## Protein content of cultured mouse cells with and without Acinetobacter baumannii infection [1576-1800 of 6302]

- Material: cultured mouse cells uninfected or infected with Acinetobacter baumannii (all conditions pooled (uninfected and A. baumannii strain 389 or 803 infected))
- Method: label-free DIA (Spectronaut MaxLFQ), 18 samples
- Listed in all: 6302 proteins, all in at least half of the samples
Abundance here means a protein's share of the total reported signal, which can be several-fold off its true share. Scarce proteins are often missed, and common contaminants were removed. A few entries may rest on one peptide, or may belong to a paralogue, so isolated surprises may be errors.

rank,gene,protein_name,amount (ppm)
1576,Rfc5,Replication factor C subunit 5,78
1577,Brox,BRO1 domain-containing protein BROX,78
1578,Ddx23,RNA helicase,78
1579,Ncln,BOS complex subunit NCLN,78
1580,Bzw2,eIF5-mimic protein 1,78
1581,Hmox2,Heme oxygenase 2,78
1582,Prkaa1,5'-AMP-activated protein kinase catalytic subunit alpha-1,78
1583,Smchd1,Structural maintenance of chromosomes flexible hinge domain-containing protein 1,78
1584,Bpnt1,"3'(2'),5'-bisphosphate nucleotidase 1",78
1585,Nup98,Nuclear pore complex protein Nup98-Nup96,78
1586,Bop1,Ribosome biogenesis protein BOP1,77
1587,Sugt1,Protein SGT1 homolog,77
1588,Urod,Uroporphyrinogen decarboxylase,77
1589,Dock8,Dedicator of cytokinesis protein 8,77
1590,Fhl3,Four and a half LIM domains protein 3,77
1591,Anln,Anillin,77
1592,Abr,Active breakpoint cluster region-related protein,77
1593,Anxa11,Annexin A11,77
1594,Sgpl1,Sphingosine-1-phosphate lyase 1,77
1595,Eif1a,Eukaryotic translation initiation factor 1A,77
1596,Atp5pf,"ATP synthase peripheral stalk subunit F6, mitochondrial",77
1597,Hmgb3,High mobility group protein B3,77
1598,Nup50,Nuclear pore complex protein Nup50,77
1599,Sec61a1,Protein transport protein Sec61 subunit alpha isoform 1,77
1600,Ube2c,Ubiquitin-conjugating enzyme E2 C,76
1601,Shtn1,Shootin-1,76
1602,Map3k4,Mitogen-activated protein kinase kinase kinase 4,76
1603,Srp9,Signal recognition particle 9 kDa protein,76
1604,Spag9,C-Jun-amino-terminal kinase-interacting protein 4,76
1605,Nob1,RNA-binding protein NOB1,76
1606,Lyar,Cell growth-regulating nucleolar protein,76
1607,Apbb1ip,Amyloid beta A4 precursor protein-binding family B member 1-interacting protein,76
1608,Mtarc2,Mitochondrial amidoxime reducing component 2,76
1609,Rpf2,Ribosome production factor 2 homolog,76
1610,Atp2b1,Plasma membrane calcium-transporting ATPase 1,76
1611,Papss1,Bifunctional 3'-phosphoadenosine 5'-phosphosulfate synthase 1,76
1612,Snrnp40,U5 small nuclear ribonucleoprotein 40 kDa protein,76
1613,Wdr43,WD repeat-containing protein 43,76
1614,Ciapin1,Anamorsin,76
1615,Nisch,Nischarin,75
1616,Bccip,BRCA2 and CDKN1A-interacting protein,75
1617,Timm23,Mitochondrial import inner membrane translocase subunit Tim23,75
1618,Ndufa9,"NADH dehydrogenase [ubiquinone] 1 alpha subcomplex subunit 9, mitochondrial",75
1619,Wbp11,WW domain-binding protein 11,75
1620,Arhgap25,Rho GTPase-activating protein 25,75
1621,Derl1,Derlin-1,75
1622,Pkn1,Serine/threonine-protein kinase N1,75
1623,Tm9sf2,Transmembrane 9 superfamily member 2,75
1624,Acaa2,"3-ketoacyl-CoA thiolase, mitochondrial",75
1625,FAM120A,Constitutive coactivator of PPAR-gamma-like protein 1,75
1626,Dad1,Dolichyl-diphosphooligosaccharide--protein glycosyltransferase subunit DAD1,75
1627,Ube2g1,Ubiquitin-conjugating enzyme E2 G1,75
1628,Nit2,Omega-amidase NIT2,75
1629,Sucla2,"Succinate--CoA ligase [ADP-forming] subunit beta, mitochondrial",75
1630,Cops7a,COP9 signalosome complex subunit 7a,75
1631,Rab3gap2,RAB3 GTPase activating protein subunit 2,75
1632,Ndufb11,"NADH dehydrogenase [ubiquinone] 1 beta subcomplex subunit 11, mitochondrial",74
1633,Srsf9,Serine/arginine-rich splicing factor 9,74
1634,Cadm1,Cell adhesion molecule 1,74
1635,Exosc10,Exosome complex component 10,74
1636,Lcp2,Lymphocyte cytosolic protein 2,74
1637,Nup62,Nuclear pore glycoprotein p62,74
1638,Dnaja3,"DnaJ homolog subfamily A member 3, mitochondrial",74
1639,Thop1,Thimet oligopeptidase,74
1640,Rraga,Ras-related GTP-binding protein A,74
1641,Cers2,Ceramide synthase 2,74
1642,Pdcl3,Phosducin-like protein 3,74
1643,Dera,Deoxyribose-phosphate aldolase,74
1644,Tes,Testin,74
1645,Evi2b,Protein EVI2B,74
1646,Igbp1,Immunoglobulin-binding protein 1,74
1647,Plrg1,Pleiotropic regulator 1,74
1648,Mtx2,Metaxin-2,74
1649,Wls,Protein wntless homolog,74
1650,Asrgl1,Isoaspartyl peptidase/L-asparaginase,74
1651,Emc4,ER membrane protein complex subunit 4,73
1652,Vav3,Guanine nucleotide exchange factor VAV3,73
1653,Rpa3,Replication protein A 14 kDa subunit,73
1654,Vti1a,Vesicle transport through interaction with t-SNAREs homolog 1A,73
1655,Atxn10,Ataxin-10,73
1656,Clptm1,Putative lipid scramblase CLPTM1,73
1657,Synj1,phosphoinositide 5-phosphatase,73
1658,Eif1ax,"Eukaryotic translation initiation factor 1A, X-chromosomal",73
1659,Acad9,"Complex I assembly factor ACAD9, mitochondrial",73
1660,Cebpb,CCAAT/enhancer-binding protein beta,73
1661,Fyb1,FYN-binding protein 1,73
1662,Lancl1,Glutathione S-transferase LANCL1,73
1663,Sart3,"Spliceosome associated factor 3, U4/U6 recycling protein",73
1664,Hnrnpul1,Heterogeneous nuclear ribonucleoprotein U-like protein 1,73
1665,Atl3,Atlastin GTPase 3,73
1666,Tmem205,Transmembrane protein 205,73
1667,Alox5,Polyunsaturated fatty acid 5-lipoxygenase,73
1668,Csnk1a1,"Casein kinase 1, alpha 1",73
1669,Psmb9,Proteasome subunit beta type-9,73
1670,Gipc1,PDZ domain-containing protein GIPC1,73
1671,Wdr77,Methylosome protein WDR77,73
1672,Tuba1c,Tubulin alpha-1C chain,73
1673,Nup37,Nucleoporin Nup37,73
1674,Amdhd2,N-acetylglucosamine-6-phosphate deacetylase,73
1675,Sdf2l1,Stromal cell-derived factor 2-like protein 1,73
1676,Tbk1,Serine/threonine-protein kinase TBK1,72
1677,Gltp,Glycolipid transfer protein,72
1678,Ptpra,Receptor-type tyrosine-protein phosphatase alpha,72
1679,Arl1,ADP-ribosylation factor-like protein 1,72
1680,Pmm2,Phosphomannomutase 2,72
1681,Rap1gds1,Rap1 GTPase-GDP dissociation stimulator 1,72
1682,Pafah1b3,Platelet-activating factor acetylhydrolase IB subunit alpha1,72
1683,Safb,Scaffold attachment factor B1,72
1684,Ralb,Ras-related protein Ral-B,72
1685,Eif2b3,"Eukaryotic translation initiation factor 2B, subunit 3",72
1686,Npc1,NPC intracellular cholesterol transporter 1,72
1687,Btaf1,B-TFIID TATA-box binding protein associated factor 1,72
1688,Polr2a,DNA-directed RNA polymerase II subunit RPB1,72
1689,Cyp51a1,Lanosterol 14-alpha demethylase,72
1690,Trappc3,Trafficking protein particle complex subunit 3,72
1691,Mapkapk2,MAP kinase-activated protein kinase 2,72
1692,Gar1,H/ACA ribonucleoprotein complex subunit 1,72
1693,Msh2,DNA mismatch repair protein Msh2,72
1694,Arid1a,AT-rich interactive domain-containing protein 1A,72
1695,Snw1,SNW domain-containing protein 1,72
1696,Srp14,Signal recognition particle 14 kDa protein,72
1697,Rad21,Double-strand-break repair protein rad21 homolog,71
1698,Zpr1,Zinc finger protein ZPR1,71
1699,Stk3,Serine/threonine-protein kinase 3,71
1700,Capn1,Calpain-1 catalytic subunit,71
1701,Rpl36a,Large ribosomal subunit protein eL42,71
1702,Lpcat3,Lysophospholipid acyltransferase 5,71
1703,Ccs,Copper chaperone for superoxide dismutase,71
1704,Ndufa8,NADH dehydrogenase [ubiquinone] 1 alpha subcomplex subunit 8,71
1705,Nptn,Neuroplastin,71
1706,Rpia,Ribose-5-phosphate isomerase,71
1707,Cast,Calpastatin,71
1708,Mrpl4,Large ribosomal subunit protein uL4m,71
1709,Aldh16a1,Aldehyde dehydrogenase family 16 member A1,71
1710,Sgta,Small glutamine-rich tetratricopeptide repeat-containing protein alpha,71
1711,Gstm5,Glutathione S-transferase Mu 5,71
1712,Selenof,Selenoprotein F,71
1713,Rae1,mRNA export factor,71
1714,Sec24c,"Sec24 related gene family, member C (S. cerevisiae)",71
1715,Mrpl40,Large ribosomal subunit protein mL40,71
1716,Prpf40a,Pre-mRNA-processing factor 40 homolog A,71
1717,Uba3,NEDD8-activating enzyme E1 catalytic subunit,70
1718,Lrrc47,Leucine-rich repeat-containing protein 47,70
1719,Alg5,Dolichyl-phosphate beta-glucosyltransferase,70
1720,Atg3,Ubiquitin-like-conjugating enzyme ATG3,70
1721,Lsm8,U6 snRNA-associated Sm-like protein LSm8,70
1722,Prim2,DNA primase large subunit,70
1723,Ppm1b,protein-serine/threonine phosphatase,70
1724,Hexim1,Protein HEXIM1,70
1725,Srsf10,Serine/arginine-rich splicing factor 10,70
1726,Fcgr1,High affinity immunoglobulin gamma Fc receptor I,70
1727,Cstf3,Cleavage stimulation factor subunit 3,70
1728,Rbms1,"RNA binding motif, single stranded interacting protein 1",70
1729,Cdk4,Cyclin-dependent kinase 4,70
1730,Tmx1,Thioredoxin-related transmembrane protein 1,70
1731,Diaph1,Diaphanous related formin 1,70
1732,Ndufa5,NADH dehydrogenase [ubiquinone] 1 alpha subcomplex subunit 5,70
1733,Sh3bgrl2,SH3 domain-binding glutamic acid-rich-like protein 2,70
1734,Preb,Guanine nucleotide-exchange factor SEC12,70
1735,Lrrfip2,Leucine rich repeat (in FLII) interacting protein 2,69
1736,Lrch4,Leucine-rich repeat and calponin homology domain-containing protein 4,69
1737,Pmpcb,Mitochondrial-processing peptidase subunit beta,69
1738,Uqcrb,Cytochrome b-c1 complex subunit 7,69
1739,Gss,Glutathione synthetase,69
1740,Stat3,Signal transducer and activator of transcription 3,69
1741,Nrdc,Nardilysin,69
1742,Sec23ip,Sec23 interacting protein,69
1743,Unc119,Protein unc-119 homolog A,69
1744,Slk,STE20-like serine/threonine-protein kinase,69
1745,Ubash3b,Ubiquitin-associated and SH3 domain-containing protein B,69
1746,Ilk,Scaffold protein ILK,69
1747,Acads,"Short-chain specific acyl-CoA dehydrogenase, mitochondrial",69
1748,Ppp1r14b,Protein phosphatase 1 regulatory subunit 14,69
1749,Polr2e,"DNA-directed RNA polymerases I, II, and III subunit RPABC1",69
1750,Ubap2,Ubiquitin-associated protein 2,69
1751,RtcA,RNA 3'-terminal phosphate cyclase,69
1752,Alox5ap,Arachidonate 5-lipoxygenase-activating protein,69
1753,Ikbkb,IkappaB kinase,69
1754,Spn,Leukosialin,69
1755,Emc3,ER membrane protein complex subunit 3,69
1756,Psmd9,26S proteasome non-ATPase regulatory subunit 9,69
1757,Dok2,Docking protein 2,69
1758,Cmc1,COX assembly mitochondrial protein homolog,69
1759,Larp1,La-related protein 1,69
1760,Get4,Golgi to ER traffic protein 4 homolog,68
1761,Tigar,"Fructose-2,6-bisphosphatase TIGAR",68
1762,Gatd1,Glutamine amidotransferase-like class 1 domain-containing protein 1,68
1763,Bcl2l1,Bcl-2-like protein 1,68
1764,Slc7a8,Large neutral amino acids transporter small subunit 2,68
1765,Wdr74,WD repeat-containing protein 74,68
1766,Dock10,Dedicator of cytokinesis protein 10,68
1767,Rab21,Ras-related protein Rab-21,68
1768,Exosc6,Exosome complex component MTR3,68
1769,Crkl,Crk-like protein,68
1770,Epb41,Protein 4.1,68
1771,Nt5c3b,7-methylguanosine phosphate-specific 5'-nucleotidase,68
1772,Raver1,Ribonucleoprotein PTB-binding 1,68
1773,Fbxo22,F-box only protein 22,68
1774,Birc6,Dual E2 ubiquitin-conjugating enzyme/E3 ubiquitin-protein ligase BIRC6,68
1775,Dpm1,Dolichol-phosphate mannosyltransferase subunit 1,68
1776,Nherf1,Na(+)/H(+) exchange regulatory cofactor NHE-RF1,68
1777,Kcnab2,Voltage-gated potassium channel subunit beta-2,68
1778,Appl2,DCC-interacting protein 13-beta,68
1779,Scfd1,Sec1 family domain-containing protein 1,68
1780,Tmem33,Transmembrane protein 33,68
1781,Pmvk,Phosphomevalonate kinase,68
1782,Gdi1,Rab GDP dissociation inhibitor alpha,67
1783,Pin4,Peptidyl-prolyl cis-trans isomerase NIMA-interacting 4,67
1784,Hnrnpll,Heterogeneous nuclear ribonucleoprotein L-like,67
1785,Ahnak2,AHNAK nucleoprotein 2,67
1786,Marcks,Myristoylated alanine-rich C-kinase substrate,67
1787,Hdac1,Histone deacetylase 1,67
1788,Emc7,Endoplasmic reticulum membrane protein complex subunit 7,67
1789,Wdr82,WD repeat-containing protein 82,67
1790,Arhgap30,Rho GTPase-activating protein 30,67
1791,Ubl4a,Ubiquitin-like protein 4A,67
1792,Gtpbp1,GTP-binding protein 1,67
1793,Map1lc3b,Microtubule-associated protein 1 light chain 3 beta,67
1794,Gspt2,Eukaryotic peptide chain release factor GTP-binding subunit ERF3B,67
1795,Crlf3,Cytokine receptor-like factor 3,67
1796,Nfatc2,"Nuclear factor of activated T-cells, cytoplasmic 2",67
1797,Cd180,CD180 antigen,67
1798,Bckdha,2-oxoisovalerate dehydrogenase subunit alpha,67
1799,Supt5h,Transcription elongation factor SPT5,67
1800,Ubtf,"Upstream binding transcription factor, RNA polymerase I",66